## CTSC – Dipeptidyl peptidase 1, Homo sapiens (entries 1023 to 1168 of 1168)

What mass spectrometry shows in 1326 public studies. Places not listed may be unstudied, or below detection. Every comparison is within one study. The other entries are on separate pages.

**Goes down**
10-week cortical organoids differentiated from human induced pluripotent stem cells vs human induced pluripotent stem cells (UCLiOO017-A-1 line) | cortical organoids (IDMA medium) vs undifferentiated iPSCs | 19-fold (n=3)
10-week cortical organoids differentiated from human induced pluripotent stem cells vs human induced pluripotent stem cells (UCLiOO017-A-1 line) | cortical organoids (BrainPhys medium) vs undifferentiated iPSCs | 11-fold (n=3)
normal human dermal fibroblasts cultured in vitro | conversion into adipocyte-like cells vs non-converted fibroblasts | quantified only in Fibroblasts (n=6)
secretome of human fallopian tube secretory epithelial cells expanded in culture from tubal tissue | 5 µM clomiphene citrate (24 h) vs untreated | 2.9-fold (n=3)
human HAP1 cells | USP18 knockout vs wild type, both treated with IFN | 1.5-fold (n=3)
human HAP1 cells | NAA38 knockout vs wild type | 10-fold (n=4)
human HEK cells with inducible His-tagged SPG7 | doxycycline-induced SPG7 E409Q vs uninduced (DMSO) | 1.6-fold (n=5)
human HEK293T cells | chronic heat stress 39 °C for 1 day vs 37 °C, wild type | 1.5-fold (n=3)
human HEK293T cells | MG132 vs DMSO in complete medium | 2-fold (n=4)
lysosomes purified from human HEK293T cells | LYSET knockout vs wild type | 22-fold (n=3)
human hematopoietic stem cells cultured ex vivo | day 11 vs day 7 of culture | 6-fold (n=4)
hepatic progenitor cells (day 9 of differentiation) derived from human embryonic stem cells | HNF4A SUMO consensus motif mutant (K365R, D367A) vs wild type, at day 9 | 2.2-fold (n=4)
human HMC3 microglial cells | Torin2 (24 h) vs DMSO | 2.1-fold (n=3)
human Huh7 hepatoma cells | MERS-CoV infection (24 h) vs mock | 1.4-fold (n=3)
secretome (conditioned medium) of human Huh-7 cells | 5 uM alpha-amanitin (24 h) vs DMSO control | 2-fold (n=2)
human Huh7.5 hepatoma cells transduced with lentivirus | Zika virus infection vs mock, in empty-vector control cells | 2-fold (n=4)
human Huh7.5 hepatoma cells transduced with lentivirus | dengue virus 2 infection vs mock, in empty-vector control cells | 1.9-fold (n=5)
human hiPSC-derived Ngn2-induced neurons vs human hiPSCs | Ngn2-induced neurons (18 days) vs hiPSCs | 5.7-fold (n=2)
H9 human embryonic stem cells differentiating into induced neurons by NGN2 induction | day 2 vs day 0 of neuronal differentiation | 1.4-fold (n=2)
H9 human embryonic stem cells differentiating into induced neurons by NGN2 induction | day 4 vs day 0 of neuronal differentiation | 2.1-fold (n=2)
H9 human embryonic stem cells differentiating into induced neurons by NGN2 induction | day 6 vs day 0 of neuronal differentiation | 2.9-fold (n=2)
H9 human embryonic stem cells differentiating into induced neurons by NGN2 induction | day 8 vs day 0 of neuronal differentiation | 3.9-fold (n=2); this study has 2 more such comparisons
human iPSC-derived NGN2-induced glial-free excitatory neurons (igNeurons) differentiated from iPSCs | 9 days of differentiation vs undifferentiated iPSCs | 1.6-fold (n=3)
human iPSC-derived NGN2-induced glial-free excitatory neurons (igNeurons) differentiated from iPSCs | day 40 neurons vs undifferentiated iPSCs | 8.5-fold (n=3)
human iPSC-derived cells carrying doxycycline-inducible NGN2, cultured feeder-free | day 7 of neuronal induction vs undifferentiated iPSCs | 2.2-fold (n=3)
human iPSC-derived cells carrying doxycycline-inducible NGN2, cultured feeder-free | day 14 of neuronal induction vs undifferentiated iPSCs | 2.9-fold (n=3)
human iPSC-derived cardiomyocytes | day 60 vs day 5 of maturation, wild type | 6.9-fold (n=3)
human iPSC-derived cardiomyocytes | day 60 vs day 5 of maturation, cTnC D65A mutant | 3.5-fold (n=3)
human iPSC-derived endothelial cells vs human induced pluripotent stem cells | iPSC-derived endothelial cells (day 21) vs undifferentiated iPSCs | 2.9-fold (n=3)
human induced pluripotent stem cells differentiated into keratinocytes in culture | passage 0 vs day 17 of differentiation | 3-fold (n=5)
human KOLF2.1J iPSCs differentiated into neurons in culture | day 3 of neuronal differentiation vs undifferentiated iPSCs | 2-fold (n=5)
human KOLF2.1J iPSCs differentiated into neurons in culture | day 7 of neuronal differentiation vs undifferentiated iPSCs | 3.5-fold (n=5)
human KOLF2.1J iPSCs differentiated into neurons in culture | day 10 of neuronal differentiation vs undifferentiated iPSCs | 4.2-fold (n=5)
human KOLF2.1J iPSCs differentiated into neurons in culture | day 14 of neuronal differentiation vs undifferentiated iPSCs | 6.9-fold (n=5); this study has 2 more such comparisons
human NGN3-inducible iPSC-derived neurons (NGN3m line) differentiated in culture | day 3 vs day 0 of doxycycline-induced NGN3 differentiation | 2.1-fold (n=3)
human NGN3-inducible iPSC-derived neurons (NGN3m line) differentiated in culture | day 5 vs day 0 of doxycycline-induced NGN3 differentiation | 2.1-fold (n=3)
human Ff-I01 iPSCs differentiated into hepatocyte-like cells in 2D culture | day 4 of differentiation vs day 0 iPSCs | 1.6-fold (n=2)
human Ff-I01 iPSCs differentiated into hepatocyte-like cells in 2D culture | day 13 of differentiation vs day 0 iPSCs | 1.4-fold (n=3)
human Ff-I01 iPSCs differentiated into hepatocyte-like cells in 2D culture | day 21 of differentiation vs day 0 iPSCs | 1.4-fold (n=3)
lysosomes isolated by Lyso-IP from human K562 CRISPRi cells (total lysosomal extract) | ATP6V1E1 knockdown vs non-targeting control | 3.9-fold (n=3)
fresh-frozen tumour tissue from patients with liver or bile duct cancers | hepatocellular carcinoma vs intrahepatic cholangiocarcinoma on normal liver | 3.8-fold (n=6)
membrane proteins from human lung adenocarcinoma cell lines | CL1-5 cell line vs CL1-0 cell line | quantified only in CL1-0 (n=3)
human LX2 hepatic stellate cells | A-83-01 vs no inhibitor, both with TGFb | 1.6-fold (n=3)
IL-2 expanded human MAIT cells isolated from blood and cultured | stimulation (anti-CD3/CD28, IL-12, IL-18, 18 h) vs IL-2 only | 1.6-fold (n=4)
human MCF7 breast cancer cells | long-term estrogen-deprived (LTED) vs parental, both serum-starved and unstimulated | 1.5-fold (n=3)
human MCF7 breast cancer cells | long-term estrogen-deprived (LTED) cells in their own estrogen-free medium vs parental cells in normal medium | 2.3-fold (n=3)
human MCF7 breast cancer cells | long-term estrogen deprivation vs parental regular medium | 2-fold (n=3)
single human MDA cells | fixed for 24 h (0.3) vs fresh | 1.6-fold (n=19)
human MDA-MB-231 breast cancer cells | PLXNB2 siRNA knockdown vs control siRNA, both as clusters | 2.6-fold (n=3)
serum-free culture medium of human MDA-MB-231 breast cancer cells | palbociclib (7 days) vs DMSO | 1.5-fold (n=3)
human MDA-MB-231 breast cancer cells vs human MCF-10A breast epithelial cells | MDA-MB-231 triple-negative breast cancer cells vs non-tumorigenic MCF-10A cells | 120-fold (n=9)
human MDA-MB-231 triple-negative breast cancer cells | radioresistant vs parental (radiosensitive) | 3.1-fold (n=3)
in vitro polarized macrophages derived from blood monocytes of healthy donors | M1 polarization (LPS + IFN-gamma) vs M2 polarization (IL-4 + IL-13) | 3.6-fold (n=3)
human iPSC-derived patterned motor neurons | differentiation time point 10 vs time point 1 | 3.9-fold (n=2)
primary human myotubes differentiated in culture from skeletal muscle myoblasts in serum-free medium | IGF1 supplementation vs none, day 3 of differentiation | 2-fold (n=4)
primary human myotubes differentiated in culture from skeletal muscle myoblasts in serum-free medium | IGF1 supplementation vs none, day 5 of differentiation | 1.7-fold (n=4)
primary human myotubes differentiated in culture from skeletal muscle myoblasts in serum-free medium | IGF1 supplementation vs none, day 9 of differentiation | 1.7-fold (n=4)
primary human myotubes differentiated in culture from skeletal muscle myoblasts in serum-free medium | IGF1 supplementation vs none, day 10 of differentiation | 1.6-fold (n=4); this study has 2 more such comparisons
conditioned medium of immortalized Duchenne muscular dystrophy human myotubes | TGFb1 (20 ng/ml, 5 h) vs untreated, both with control siRNA | 2.9-fold (n=3)
conditioned medium of immortalized Duchenne muscular dystrophy human myotubes | TGFb1 (20 ng/ml, 5 h) vs untreated, both with SETDB1 knockdown | 2.2-fold (n=3)
neural progenitor cells differentiated from human induced pluripotent stem cells vs human induced pluripotent stem cells | neural progenitor cells vs pluripotent stem cells | 6.5-fold (n=6)
3D neural stem cell spheroids derived from human SBAD2 iPSCs by neural induction vs human SBAD2 induced pluripotent stem cells | day 21 neural stem cells vs day 0 iPSCs | 3.2-fold (n=5)
pancreatic cells differentiated in vitro from human embryonic stem cell line HUES8 | day 59 duct-like organoids vs day 13 pancreatic progenitors | 2.4-fold (n=3)
human induced pluripotent stem cell-derived retinal pigment epithelium monolayers | 48 h after enzymatic dissociation vs undissociated monolayer | 1.4-fold (n=3)
right ventricular myocardium of human hearts | HFrEF without right ventricular dysfunction vs non-failing donor hearts | 1.9-fold (n=10)
right ventricular myocardium of human hearts | HFrEF with right ventricular dysfunction vs non-failing donor hearts | 1.7-fold (n=10)
human SEM B-cell acute lymphoblastic leukemia cells carrying an auxin-inducible degron on CTCF | CTCF degradation by IAA (48 h) vs untreated | 1.3-fold (n=3)
human SH-SY5Y neuroblastoma cells | retinoic acid (7 days) vs vehicle | quantified only in vehicle 7 d (n=3)
human SH-SY5Y neuroblastoma cells | heterozygous USP7 knockout vs wild type, undifferentiated | 1.6-fold (n=3)
human SKOV3-IP1 ovarian cancer cells | 500 nM decitabine vs untreated | 3.8-fold (n=3)
formalin-fixed paraffin-embedded soft tissue sarcoma tumours from patients | leiomyosarcoma vs undifferentiated pleomorphic sarcoma | 2.2-fold (n=10)
formalin-fixed paraffin-embedded soft tissue sarcoma tumours from patients | synovial sarcoma vs undifferentiated pleomorphic sarcoma | 1.9-fold (n=8)
human pluripotent stem cells differentiating into cerebral organoids | 4 days vs 0 min of differentiation | 1.7-fold (n=4)
human pluripotent stem cells differentiating into cerebral organoids | 8 days vs 0 min of differentiation | 1.8-fold (n=4)
in vitro stimulated primary human T cells | chronic vs acute stimulation at day 8 | 2-fold (n=3)
intact dorsal forebrain-enriched telencephalic organoids grown from human H9 embryonic stem cells | day 90 vs day 60 | 1.4-fold (n=3)
culture supernatant of human THP-1 cells | TNF plus cycloheximide (24 h) vs before treatment | 2.6-fold (n=4)
trophoblast organoids derived from human trophoblast stem cells | BAP1 overexpression vs control | 1.8-fold (n=3)
human U1 promonocytic cells latently infected with HIV-1 | prostratin vs untreated | 1.4-fold (n=3)
human U-2 OS osteosarcoma cells | CPSF6 knockdown vs non-silencing control, both at 37 °C | 1.9-fold (n=4)
human U-2 OS osteosarcoma cells | CPSF6 knockdown vs non-silencing control, both at 32 °C | 1.6-fold (n=4)
human U-2 OS osteosarcoma cells | CPSF6 knockdown vs non-silencing control, both at 39 °C | 2.1-fold (n=4)
human UM-Chor1 chordoma cells expressing Cas9 | TBXT-inhibiting DARPin D4 vs control DARPin E3_5, both with IGFBP3 knockout | 1.8-fold (n=3)
urine of adult people | CKD stage 5 vs healthy controls | 2.4-fold (n=6)
urine of adult people | CKD stage 5 vs CKD stage 1 | 2.2-fold (n=9)

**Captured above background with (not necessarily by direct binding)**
anti-HA pull-downs from human A549 cells constitutively expressing HA-tagged proteins | HA-calnexin pull-down vs HA tag alone, mock-infected | quantified only in CNX mock (n=4)
anti-FLAG pull-downs from human AC16 cardiomyocytes | FLAG-PLIN5(Δ461-463) pull-down vs FLAG-β-Gal pull-down | quantified only in PLIN5 Δ461-463 IP (n=3)
anti-HA Lyso-IP from human ARPE19 cells | TMEM192-HA Lyso-IP of wild type cells vs cells without HA tag | 24-fold (n=4)
neutravidin pull-downs of clicked probe-labeled proteins from human epithelial cancer cells | x-alk-TA probe with UV vs without UV | 16-fold (n=4)
lysosome immunoprecipitates (LysoIP, HA-tagged) from patient-derived glioblastoma stem-like cells vs FLAG-tag control immunoprecipitates from patient-derived glioblastoma stem-like cells | HA lysosome IP vs FLAG control IP, both DMSO-treated | 25-fold (n=4)
lysosome immunoprecipitates (LysoIP, HA-tagged) from patient-derived glioblastoma stem-like cells vs FLAG-tag control immunoprecipitates from patient-derived glioblastoma stem-like cells | HA lysosome IP vs FLAG control IP, both mepazine-treated | 33-fold (n=4)
lysosome immunoprecipitations from human 293T cells expressing tagged TMEM192 | TMEM192-3xHA vs TMEM192-2xFLAG IP, in parental cells | 580-fold (n=4)
lysosome immunoprecipitations from human 293T cells expressing tagged TMEM192 | TMEM192-3xHA vs TMEM192-2xFLAG IP, in TECPR2 mutant cells | 520-fold (n=4)
probe-labelled protein enrichments from human HEK293T cells | N3pSof probe (100 µM) vs DMSO | 3-fold (n=4)
probe-labelled protein enrichments from human HEK293T cells | N3pSof probe (200 µM) vs DMSO | 5.7-fold (n=4)
probe-labelled protein enrichments from human HEK293T cells | proN6pA probe (100 µM) vs DMSO | 17-fold (n=4)
WEL028 probe streptavidin pull-downs from human HL-60 cells differentiated towards macrophages with PMA (16 nM, 48 h) | WEL028 (1 µM, 48 h) probe pull-down vs DMSO vehicle, FES S700C knock-in | quantified only in S700C WEL028 (n=3)
streptavidin pull-downs of cell-surface proximity-labelled human MEL562 melanoma cells | TLR7 probe vs IgG control | 5.6-fold (n=3)
anti-galectin-9 immunoprecipitates from human monocyte-derived dendritic cells vs anti-IgG isotype control immunoprecipitates from human monocyte-derived dendritic cells | galectin-9 IP vs isotype IgG IP | 3.1-fold (n=3)
streptavidin pull-downs of biotinylated proteins from human MRC-5/hTERT lung fibroblasts expressing TurboID fusions | STAT1-TurboID vs TurboID-GFP, no IFN-α2 | 2-fold (n=3)
streptavidin pull-downs of biotinylated proteins from human MRC-5/hTERT lung fibroblasts expressing TurboID fusions | STAT1-TurboID vs TurboID-GFP, both with IFN-α2 for 120 min | 2.3-fold (n=3)
streptavidin pull-downs of biotinylated proteins from human MRC-5/hTERT lung fibroblasts expressing TurboID fusions | STAT2-TurboID vs TurboID-GFP, both with IFN-α2 for 20 min | 2.1-fold (n=3)
streptavidin pull-downs of newly synthesized extracellular matrix proteins from human NCI-H358 lung carcinoma cells grown in decellularized rat lung scaffolds | Ac4GalNAz-labelled pull-down vs vehicle (DMSO) pull-down | quantified only in scaffold Ac4GalNAz (n=3)
streptavidin pull-downs of newly synthesized extracellular matrix proteins from human NCI-H358 lung carcinoma cell tumoroids | Ac4GalNAz-labelled pull-down vs vehicle (DMSO) pull-down | 15-fold (n=4)
streptavidin pull-downs from patient-derived glioblastoma culture U3017MG | endocytosed biotinylated capture vs control capture, hypoxia | 16-fold (n=3)
primary high-grade serous ovarian cancer cells derived from patient ascites and cultured ex vivo | 3D spheres enriched for cancer stem cells vs adherent 2D culture | 4.1-fold (n=10)

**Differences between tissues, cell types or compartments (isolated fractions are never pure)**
Homo sapiens | embryonal carcinoma cells vs foreskin fibroblasts | 3.6-fold higher (n=3)
Homo sapiens A549 cells | late vs early endosomes, infected without amphotericin B | 2.8-fold higher (n=3)
Homo sapiens | primary adipocytes vs stromal vascular fraction | 4.4-fold lower (n=7)
archival FFPE triple-negative breast cancer tissue, laser-microdissected cellular neighborhoods | immune-enriched vs tumor-enriched cellular neighborhood | 4-fold higher (n=4)
Homo sapiens CD4+ T cells | nucleus vs cytosol, resting cells | 3.1-fold lower (n=3)
Homo sapiens CD4+ T cells | membrane/organelle fraction vs cytosol, resting cells | 1.6-fold lower (n=3)
Homo sapiens | CD8+ T cells vs B cells | 3.3-fold higher (n=4)
cortical brain tissue of healthy adult humans | isolated cerebral vessels vs bulk cortical tissue | 3-fold higher (n=4)
Homo sapiens | cultured fibroblasts vs cultured keratinocytes | 5.5-fold lower (n=5)
conditioned medium of human DiFi colorectal cancer cells | exomeres vs extracellular vesicle pellet, 2D culture | 2.7-fold higher (n=3)
conditioned medium of human DiFi colorectal cancer cells | supermeres vs extracellular vesicle pellet, 2D culture | 4-fold higher (n=3)
conditioned medium of human DiFi colorectal cancer cells | exomeres vs extracellular vesicle pellet, 3D culture | 3.3-fold higher (n=3)
conditioned medium of human DiFi colorectal cancer cells grown in a 3D hollow-fiber bioreactor | heavy EVs vs small EVs | 7.9-fold higher (n=4)
conditioned medium of human DiFi colorectal cancer cells grown in a 3D hollow-fiber bioreactor | non-vesicular fraction vs small EVs | 6.4-fold higher (n=4)
Homo sapiens | embryonic stem cells vs foreskin fibroblasts | 12-fold higher (n=3)
Homo sapiens | fibroblasts vs embryonic stem cells | 5.1-fold lower (n=3)
laser-capture microdissected formalin-fixed lung tissue from humans | fibroblastic foci vs IPF alveoli | 1.9-fold lower (n=12)
Homo sapiens | fibroblasts vs iPSCs | 1.9-fold lower (n=3)
Homo sapiens | foreskin fibroblasts vs H9 embryonic stem cells | 1.7-fold lower (n=3)
Homo sapiens | foreskin fibroblasts vs HS980 embryonic stem cells | 1.6-fold lower (n=3)
Homo sapiens plasma membrane | HBMEC/ciB vs hCMEC/D3 plasma membrane | 1.6-fold higher (n=3)
Homo sapiens | immortalized HCMEC/D3 cells vs primary HBMVEC | 2.5-fold lower (n=3)
Homo sapiens HEK293F cells | nuclear fraction vs cytoplasmic fraction | quantified only in cytoplasm input (n=4)
Homo sapiens | HepG2 cells vs PH5CH hepatocytes | 4.2-fold higher (n=3)
Homo sapiens | HLE cells vs PH5CH hepatocytes | 3.4-fold lower (n=3)
Homo sapiens | HT-29 cells vs iPSCs | 1.8-fold lower (n=3)
Homo sapiens | Huh-7 Lunet hepatoma cells vs HEK293 cells | 1.7-fold higher (n=4)
Homo sapiens | HUVECs vs iPSCs | 5.5-fold lower (n=3)
Homo sapiens | hiPS cells vs HEK293 cells, both carrying inducible KRAB-dCas9 | 6.4-fold higher (n=3)
Homo sapiens | low-density vs normal-density neutrophils, both from G-CSF-treated donors | 1.7-fold lower (n=6)
laser-microdissected formalin-fixed paraffin-embedded lung sections from people with idiopathic pulmonary fibrosis | blood vessels vs alveoli | 1.9-fold lower (n=3)
serum-free conditioned medium of human MRC5 lung fibroblasts | extracellular vesicle fraction vs soluble factor fraction | 5.7-fold lower (n=5)
human neural stem cells | nucleus vs whole cell input | 3.1-fold lower (n=4)
human neural stem cells | nucleus vs cytosol | 3.5-fold lower (n=4)
Homo sapiens | islets vs exocrine tissue, non-pregnant | 1.8-fold lower (n=6)
Homo sapiens | PC3 vs 22RV1 cells, both vehicle controls in full medium | 1.6-fold lower (n=2)
Homo sapiens | RKO cells vs iPSCs | 3.1-fold lower (n=3)
Homo sapiens | SCC-25 cells vs HSC-6 cells | 2.2-fold lower (n=3)
Homo sapiens | skull vs pelvis | 2-fold lower (n=15)
Homo sapiens | whole adipose tissue vs stromal vascular fraction | 2.2-fold lower (n=7)